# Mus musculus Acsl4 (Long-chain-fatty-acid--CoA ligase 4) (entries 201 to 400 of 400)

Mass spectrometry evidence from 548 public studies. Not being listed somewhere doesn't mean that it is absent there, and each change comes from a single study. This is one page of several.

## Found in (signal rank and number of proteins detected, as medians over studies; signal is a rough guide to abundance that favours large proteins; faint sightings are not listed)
- tibialis anterior muscle — rank 2000 of 3000 (1 study)
- heart left ventricle — rank 2600 of 5100 (2 studies, 2200 to 3000)
- CLU177 cells — rank 2400 of 4100 (1 study)
- head — rank 2800 of 5800 (1 study)
- skin fibroblasts — rank 2800 of 5400 (1 study)
- paw skin — rank 3200 of 6900 (2 studies, 2500 to 3900)
- calvarial osteoblasts — rank 2700 of 4800 (1 study)
- Pfa1 cells — rank 2500 of 4100 (1 study)
- peritoneal exudate cells — rank 2700 of 4700 (1 study)
- jejunum — rank 3500 of 7600 (2 studies, 2800 to 4100)
- induced regulatory T cells — rank 2400 of 3800 (1 study)
- preCFU-E bone marrow progenitors — rank 2600 of 4400 (1 study)
- forebrain excitatory neurons — rank 2700 of 4700 (1 study)
- mesangial cells — rank 2400 of 3500 (1 study)
- skeletal muscle — rank 2500 of 3800 (5 studies, 1200 to 2900)
- glomerulus — rank 2900 of 5100 (4 studies, 2300 to 4000)
- naive CD4+ T cells — rank 2700 of 4200 (2 studies, 2300 to 3000)
- pancreas — rank 3700 of 7400 (2 studies, 3100 to 4300)
- heart — rank 3200 of 5500 (4 studies, 1700 to 4600)
- sciatic nerve — rank 3600 of 7000 (3 studies, 3100 to 4000)
- neural retina — rank 3400 of 6200 (2 studies, 3400 to 3500)
- proximal colon — rank 3400 of 5900 (1 study)
- diaphragm — rank 3500 of 6100 (1 study)
- peritoneal mast cells — rank 3100 of 4700 (1 study)
- cerebellum — rank 3600 of 6300 (4 studies, 2700 to 4400)
- kidney tubules — rank 3600 of 6100 (2 studies, 2800 to 4300)
- testis — rank 4100 of 7800 (4 studies, 3000 to 5700)
- thoracic aorta — rank 4200 of 7900 (1 study)
- distal colon — rank 3600 of 6000 (1 study)
- marginal zone B cells — rank 3300 of 4900 (1 study)
- splenic marginal zone B cells — rank 3400 of 4900 (1 study)
- colon epithelium (Mus musculus with Citrobacter rodentium) — rank 3900 of 6300 (1 study)
- cardiomyocytes — rank 3700 of 5800 (2 studies, 3600 to 3900)
- spermatocytes — rank 4100 of 7000 (1 study)
- ileum — rank 3800 of 6100 (1 study)
- hypothalamus — rank 4200 of 7100 (2 studies, 3800 to 4600)
- stomach — rank 4700 of 8000 (2 studies, 4500 to 4800)
- forebrain — rank 4700 of 7600 (1 study)
- neuroblastoma tumor — rank 5100 of 8200 (2 studies, 4400 to 5700)
- large intestine — rank 4900 of 7300 (1 study)
- small intestine — rank 4700 of 6900 (1 study)
- spinal cord stem cell cultures — rank 5100 of 7700 (1 study)
- hippocampal graft (Homo sapiens with Mus musculus) — rank 5100 of 7600 (1 study)
- spermatogonia — rank 5100 of 7300 (1 study)

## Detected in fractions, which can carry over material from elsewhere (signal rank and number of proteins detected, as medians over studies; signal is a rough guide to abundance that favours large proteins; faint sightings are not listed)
- MH-S cells, extracellular vesicles — rank 130 of 4300 (1 study)
- 4T1 cells, big extracellular vesicles — rank 53 of 620 (1 study)
- T-cell blasts, T-cell immunological synaptosomes — rank 130 of 3300 (1 study)
- tail tendon, soluble fraction — rank 120 of 2600 (1 study)
- dermal microvascular endothelial cells, extracellular vesicles — rank 210 of 3300 (1 study)
- 4T1 cells, small extracellular vesicles — rank 220 of 3300 (2 studies, 100 to 340)
- T-cell blasts, exosomes — rank 230 of 3100 (1 study)
- 4T1 cells, extracellular vesicles — rank 150 of 1100 (1 study)
- cortical neuron soma, soma — rank 500 of 5800 (1 study)
- J774 macrophages, light membranes — rank 370 of 3100 (1 study)
- hippocampus, synaptosomes — rank 620 of 8100 (1 study)
- lung, integral membranes — rank 320 of 2200 (1 study)
- liver, extracellular matrix — rank 370 of 2800 (1 study)
- cerebral cortex, synaptosomes — rank 650 of 8100 (1 study)
- cortical neuron neurites, neurites — rank 490 of 4500 (1 study)
- cerebral cortex, cytosol — rank 890 of 8200 (1 study)
- primary myoblasts, cytoplasm — rank 660 of 3800 (1 study)
- lung, extracellular vesicles — rank 670 of 3600 (1 study)
- RAW264.7 cells, phagosomes — rank 590 of 2800 (1 study)
- hippocampus, cytosol — rank 1000 of 7800 (1 study)
- GT1-7 cells, light organelle pellet — rank 710 of 3500 (1 study)
- embryonic stem cells, chromatin — rank 650 of 2900 (1 study)
- C2C12 cells, cytoplasm — rank 1000 of 6900 (1 study)
- bone marrow, membranes — rank 1300 of 8500 (1 study)
- gastrocnemius muscle, soluble fraction — rank 990 of 4300 (1 study)
- small intestinal epithelial cells, membranes — rank 1200 of 6400 (1 study)
- cerebral cortex, synaptoneurosomes — rank 1400 of 8600 (1 study)
- mesothelial cells, membranes — rank 1300 of 6000 (1 study)
- retina, membranes — rank 1100 of 4200 (1 study)
- brain, membranes — rank 1100 of 4300 (2 studies)
- striatum, synaptosomes — rank 1700 of 7800 (1 study)
- inferior colliculus, synaptosome-enriched P2 fraction — rank 1300 of 4700 (1 study)
- liver, cytoplasm — rank 1700 of 6600 (1 study)

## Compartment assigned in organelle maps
- endoplasmic reticulum and golgi apparatus — E14TG2a cells
- endoplasmic reticulum — cortical neurons

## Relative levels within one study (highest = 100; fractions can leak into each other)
- podocytes 100, glomerular endothelial cells 36, mesangial cells 19
- liver 100, brain 62, kidney 52
- BV-2 cells 100, cultured microglia 71, microglia 21
- liver 100, kidney 33, brain 32
- lung 100, liver 76, spleen 65, brain 47, down to stomach 24
- dorsal spinal cord 100, dorsal root ganglion 69, paw skin 28, sciatic nerve 12
- fractions of neural stem cells: nucleus 100, whole 79, cytosol 30
- fractions of 4T1 cells: small extracellular vesicles 100, large extracellular vesicles 51, blebbisomes 50, motile vesicles 29, down to 2800 g pellet 22

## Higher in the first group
- primary B cells from mouse lymph nodes, activated in culture; LPS + IL-4 stimulation vs naive: 5.9× (n=3)
- primary B cells from mouse lymph nodes; activated vs naive: 3.1× (n=3)
- CD19+ B cells sorted from lymph nodes of adult C57BL/6 mice; LPS and IL-4 (24 h) vs naive: 2.9× (n=3)
- splenic CD23+ B cells from mice, purified and stimulated in vitro; TLR9 ligand added vs none, in wild-type B cells stimulated with anti-IgM and anti-CD40: 1.9× (n=4)
- splenic CD23+ B cells from mice, purified and stimulated in vitro; TLR9 ligand added vs none, in Rock1 knockout B cells stimulated with anti-IgM and anti-CD40: 1.9× (n=4)
- B cells purified from lymph nodes of adult C57BL/6 mice; anti-CD40 (40 h) vs naive: 1.6× (n=3)
- B cells purified from lymph nodes of adult C57BL/6 mice; anti-CD40 + IL-4 (40 h) vs naive: 4.8× (n=3)
- B cells purified from lymph nodes of adult C57BL/6 mice; anti-IgM (40 h) vs naive: 3.4× (n=3)
- B cells purified from lymph nodes of adult C57BL/6 mice; anti-IgM + anti-CD40 (40 h) vs naive: 5.3× (n=3); this study has 2 more such comparisons
- cytoplasmic fraction of bone marrow cells from INR leukemic mice co-cultured with bone marrow endothelial cells; Compound 27 Elovl1 inhibitor (5 days) vs vehicle: 2.3× (n=3)
- brainstem of 10-day-old mice; Pex2 knockout vs control: 1.7× (n=5)
- CD8+ T cells from wild-type mice; CD3/CD28 stimulation for 48 h vs not stimulated, Foxk1 knockout: 4.2× (n=4)
- cerebral cortex of 10-day-old mice; Pex2 knockout vs control: 1.6× (n=5)
- EpCAM+ colonic epithelial cells sorted from distal colon of C57BL/6 mice; wild-type C. rodentium-attached cells (6 dpi) vs uninfected: 1.9× (n=3)
- EpCAM+ colonic epithelial cells sorted from distal colon of C57BL/6 mice; CRM12 C. rodentium-attached cells (6 dpi) vs uninfected: 2× (n=3)
- distal colon of mice; treated vs untreated: 1.6× (n=8)
- mouse embryonic fibroblasts and early iPSC colonies during reprogramming with Yamanaka factors; CYLD-deficient vs wild-type, day 3 of reprogramming: 1.5× (n=3)
- mouse embryonic stem cells (E14TG2a) differentiated towards epiblast-like cells; 24 h of epiblast-like cell induction vs untreated: 1.7× (n=4)
- mouse embryonic stem cells (E14TG2a) differentiated towards epiblast-like cells; 48 h of epiblast-like cell induction vs untreated: 3.3× (n=4)
- mouse embryonic stem cells (E14TG2a) differentiated towards epiblast-like cells; 72 h of epiblast-like cell induction vs untreated: 3.5× (n=4)
- mouse E14Tg2a embryonic stem cells; epiblast-like stem cells (72 h) vs 2iL ground state: 1.6× (n=3)
- mouse E14Tg2a embryonic stem cells; 2iL to serum/LIF for 3 days vs 2iL: 1.6× (n=3)
- mouse E14Tg2a embryonic stem cells; 2iL to serum/LIF for 7 days vs 2iL: 2.2× (n=3)
- epiblast-like cells differentiated for 48 h from mouse J1 embryonic stem cells vs naive mouse J1 embryonic stem cells cultured in 2i/LIF; epiblast-like cells (48 h differentiation) vs naive embryonic stem cells, both wild type: 5× (n=3)
- epididymal visceral white adipose tissue of mice; 4 weeks high-fat diet then 4 weeks chow vs 8 weeks regular chow: 2.4× (n=5)
- mouse embryonic stem cell-derived gastruloids; 48 h vs 0 h: 1.6× (n=3)
- mouse embryonic stem cell-derived gastruloids; 72 h vs 0 h: 1.5× (n=3)
- hippocampus of adult male C57BL/6N mice; pilocarpine-induced status epilepticus vs mock treatment, both 24 h after, diazepam given to both: 1.4× (n=4)
- mouse HL-1 cardiomyocyte cells; hypoxia (10% O2) 24 h vs normoxia: 2.5× (n=3)
- immortalized adult-derived mouse microglial (IMG) cells; LPS (24 h) vs untreated, in wild type cells: 1.6× (n=3)
- immortalized adult-derived mouse microglial (IMG) cells; LPS (24 h) vs untreated, in Kdm5b knockout cells: 1.5× (n=3)
- immortalized bone-marrow-derived macrophages from mice; Pam3CSK4 (100 ng/mL, 6 h) vs untreated: 1.8× (n=3)
- immortalized bone-marrow-derived macrophages from mice; Pam3CSK4 priming then transfected Kdo2-lipid A vs untreated: 1.7× (n=3)
- immortalized bone-marrow-derived macrophages from mice; Pam3CSK4 priming then transfected lipid IVa vs untreated: 1.5× (n=3)
- intestinal epithelial cells isolated from the colon of mice; wild-type Citrobacter rodentium infection vs uninfected: 1.7× (n=2)
- kidney of C57BL/6J mice; 4 weeks vs 1 week of age: 1.5× (n=10)
- kidney of adult male C57BL/6 mice; sepsis-associated acute kidney injury vs sepsis without kidney injury, both 24 h after LPS: 2.2× (n=6)
- kidney of male mice; ischemia-reperfusion injury vs sham, both on control diet: 2.8× (n=3)
- kidney of male mice; ischemia-reperfusion injury vs sham, both on methionine-deprived diet: 3.1× (n=3)
- mitochondria isolated from liver of adult C3H/HeJ mice; DEN-induced tumor vs saline-treated liver: 4.6× (n=8)
- mitochondria isolated from liver of adult C3H/HeJ mice; DEN-induced tumor vs nontumor tissue of DEN-treated mice: 2.6× (n=9)
- liver of mice; Coasy ASO vs control ASO, both on CDAHFD: 1.5× (n=6)
- liver of male C57BL/6 mice; CCl4 vs olive oil control: 1.6× (n=3)
- liver tissue of adult male C57BL/6N mice on a high-fat diet; IMT vs vehicle, both on a high-fat diet: 1.6× (n=3)
- ultrapure mitochondria isolated from liver of adult male C57BL/6N mice on a high-fat diet; IMT vs vehicle, both on a high-fat diet: 1.6× (n=3)
- liver of C57BL/6J mice; 4 weeks vs 1 week of age: 2.2× (n=10)
- livers of adult female mice after 24 h fasting; hepatocyte Tsc1 knockout with RagA GTP vs wild type: 1.3× (n=4)
- liver of mice; advanced NASH (fibrotic) vs normal: 1.8× (n=8)
- liver of mice; liver-specific Lonp1 knockout vs wild type: 4.2× (n=3)
- cytoplasmic fraction of livers from 3-month-old C57BL/6 mice; hepatocyte-specific Atg7 knockout vs control: 2.7×
- cytoplasmic fraction of livers from 3-month-old C57BL/6 mice; hepatocyte Atg7 knockout with p62 S351A vs control: 2.4×
- liver of mice; long-acting glucagon analogue vs vehicle, chow diet: 4.2× (n=4)
- liver of mice; partial hepatectomy vs control: 1.8× (n=7)
- quiescent primary lung fibroblasts from mice, grown to confluence in culture; 450 mOsm/l medium vs 350 mOsm/l control, both at 37 °C: 1.4× (n=2)
- cultured primary mouse mast cells; IgE and IL-33 vs untreated: 1.6× (n=4)
- matrix vesicles isolated from extracellular matrix of MC3T3-E1 mouse osteoblast cultures; day 21 vs day 7 of osteogenic differentiation: 1.5× (n=3)
- mouse embryonic fibroblast (MEF) cells; osmotic stress (sucrose 450 mosm/L, 24 h) vs control medium, both mock transfected: 2× (n=5)
- mouse embryonic fibroblast (MEF) cells; osmotic stress (sucrose 450 mosm/L, 24 h) vs control medium, both Bpgm knockdown: 2.1× (n=5)
- naive CD4+ T cells purified from spleens of mice; 24 h activation with anti-CD3/CD28 vs resting, young mice: 8.4× (n=3)
- neocortex lysate of CD-1 mice; P0 vs E17: 2× (n=3)
- NIH3T3 mouse fibroblast stable clones expressing human Erk1; Erk1 R84H vs wild-type Erk1, day 3: 1.6× (n=3)
- oocytes isolated from mouse ovaries; postnatal day 5 vs day 2: 3.3× (n=6)
- pancreas of mice; cerulein-induced acute pancreatitis vs sham: 1.7× (n=6)
- primary hepatocytes isolated from liver of adult male C57BL/6NTac mice and 2D-cultured vs liver of adult male C57BL/6NTac mice; 24 h 2D culture of primary hepatocytes vs whole liver: 3.5× (n=8)

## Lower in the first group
- splenic B cells from Cd23-cre mice activated for 24 h on CD40L-expressing feeder cells with IL-4; Eif4a1 knockout vs wild type: 1.9× (n=3)
- naive CD4 T cells from mouse lymph nodes, FACS sorted and activated for 20 h on plate-bound anti-CD3 and anti-CD28; Cmtr1 conditional knockout vs control: 1.3× (n=4)
- mouse Ba/F3 cells expressing FLT3-ITD with the insertion in the juxtamembrane domain; quizartinib (24 h) vs untreated: 1.5× (n=4)
- blastocysts from C57BL/6J female x PWK/PhJ male mice, cultured in vitro from 8-cell embryos vs full-grown oocytes of C57BL/6J female mice; blastocyst vs full-grown oocyte: 4× (n=2)
- sorted CD45-intermediate B220-intermediate IgM-negative pro- and pre-B cell precursors from bone marrow of mice; leukemia with homozygous mutant IL7R vs control pro/pre-B cells: 2× (n=3)
- CD8 T cells sorted from lymph nodes of P14 TCR-transgenic mice after in vitro peptide stimulation; PD184352 (2 uM) vs no inhibitor, both GP33-stimulated for 24 h: 1.7× (n=3)
- cultured mouse cells with wild-type ZNG1; Beng50 vs untreated, wild-type cells: 2.9× (n=4)
- cultured mouse cells with mutant ZNG1 vs cultured mouse cells with wild-type ZNG1; ZNG1 mutant vs wild type, both with Beng50: 26× (n=4)
- mouse embryonic fibroblasts and early iPSC colonies during reprogramming with Yamanaka factors; day 3 vs day 0 of reprogramming, wild-type: 2.4× (n=3)
- immortalized mouse embryonic fibroblasts; Clpp knockout plus Lonp1 knockdown vs control: 1.7× (n=3)
- mouse E14Tg2a embryonic stem cells; 2iL to serum/LIF for 1 day vs 2iL: 1.6× (n=3)
- mouse Hepa1-6 hepatoma cells; 6-AN/Cys@ZIF-8 (24 h) vs untreated: 2.4× (n=4)
- mini-gut organoids grown from mouse Lgr5+ intestinal stem cells in Matrigel; differentiated enterocyte-like state (Wnt inhibition with IWP-2) vs crypt-like state (Wnt stimulation with CHIR99021): 2.8× (n=3)
- mini-gut organoids grown in Matrigel from mouse Lgr5+ intestinal stem cells; differentiated (Wnt inhibition, IWP-2) vs crypt-like (Wnt stimulation, CHIR99021): 3× (n=3)
- liver of BALB/c nude mice; SEKI melanoma xenograft cachexia vs tumour-free controls, males: 1.4× (n=2)
- liver of male C57BL/6 mice; NPLC0393 vs no NPLC0393, both with CCl4: 1.5× (n=3)
- liver tissue of adult male C57BL/6N mice on a high-fat diet vs liver tissue of adult male C57BL/6N mice on a chow diet; high-fat diet vs chow diet, both vehicle-treated: 1.9× (n=3)
- liver of mice; high-fat diet vs low-fat diet: 1.7× (n=5)
- liver of mice; high-fat diet vs normal chow diet: 1.6× (n=8)
- mouse MH22a hepatoma cells; tirapazamine-resistant subline (kept in 5 µM tirapazamine) vs parental line: 1.5× (n=3)
- purified monocytic myeloid-derived suppressor cells differentiated ex vivo from bone marrow of C57BL/6 mice vs ex vivo differentiated bone marrow-derived myeloid cells of C57BL/6 mice cultured in B16F0-MCSF conditioned medium; monocytic MDSC vs TAM: 6.3× (n=3)
- mouse NIH/3T3 fibroblasts; cycloheximide vs control: 2.4× (n=4)
- oocytes isolated from mouse ovaries; postnatal day 21 vs day 15: 1.5× (n=6)
- skeletal muscle of C57BL/6N mice; CAG-TFAM overexpression vs control: 2.5× (n=4)
- sorted male germ cells from mouse testis; early pachytene vs zygotene spermatocytes: 2× (n=3)

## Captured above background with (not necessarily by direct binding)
- affinity pull-downs from cultured mouse cells; TUBA4A pull-down vs GFP alone: quantified only in TUBA4A bait (n=8)
- streptavidin pull-downs from L3-L5 dorsal root ganglia of adult mice fed biotin water; Advillin-Cre TurboID vs Cre-negative control, both given biotin water: 12× (n=8)
- anti-HA pull-downs from neocortex of postnatal day 10 mice; Pdzd8-3xHA knock-in pull-down vs wild-type (untagged) pull-down: 9.8× (n=3)

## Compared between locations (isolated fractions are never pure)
- Mus musculus 4T1 cells; big EVs vs small EVs: 2.5× higher (n=3)
- extracellular vesicles from mouse 4T1 breast cancer cells; MoVes vs small EVs: 3.1× lower (n=3)
- extracellular vesicles from mouse 4T1 breast cancer cells; MoVes vs large EVs: 2× lower (n=3)
- Mus musculus; brain capillary fraction vs whole brain lysate: 1.6× lower (n=4)
- Mus musculus; cerebellum vs frontal cortex: 1.7× lower (n=8)
- Mus musculus nuclear extract; kidney vs liver, ZT4: 3× lower (n=3)
- Mus musculus nuclear extract; kidney vs liver, ZT7: 2.6× lower (n=3)
- Mus musculus; liver vs brain: 1.6× higher (n=2)
- Mus musculus; liver vs brain: 3.1× higher (n=2)
- Mus musculus nuclear extract; lung vs liver, ZT7: 2.2× higher (n=3)
- Mus musculus; mesangial cells vs endothelial cells: 1.7× lower (n=5)
- mouse neural stem cells; nucleus vs cytosol: 3.1× higher (n=4)
- Mus musculus; podocytes vs endothelial cells: 2.8× higher (n=5)
- Mus musculus T-cell blasts; TIS vs parental cell lysate: 13× higher (n=3)
- Mus musculus T-cell blasts; exosomes vs parental cell lysate: 8.5× higher (n=3)
- Mus musculus T-cell blasts; TIS vs parental cell lysate: 11× higher (n=3)
- Mus musculus T-cell blasts; exosomes vs parental cell lysate: 6.8× higher (n=3)

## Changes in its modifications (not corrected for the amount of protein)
- S57 phosphorylation (Q9QUJ7): hippocampus of adult male C57BL/6N mice; pilocarpine-induced status epilepticus vs mock treatment, both 24 h after, diazepam given to both: 1.3× higher (n=4)
- Y382 phosphotyrosine (Q9QUJ7): mouse NMuMG mammary epithelial cells stably expressing the indicated construct; Fgfr2 lacking exon 18 vs full-length Fgfr2: 1.6× higher (n=3)
- Y582 phosphotyrosine (Q9QUJ7): mouse NMuMG mammary epithelial cells stably expressing the indicated construct; Fgfr2 lacking exon 18 vs full-length Fgfr2: 2.5× higher (n=3)
- Y611 phosphotyrosine (Q9QUJ7): mouse NMuMG mammary epithelial cells stably expressing the indicated construct; Fgfr2 lacking exon 18 vs full-length Fgfr2: 2.9× higher (n=3)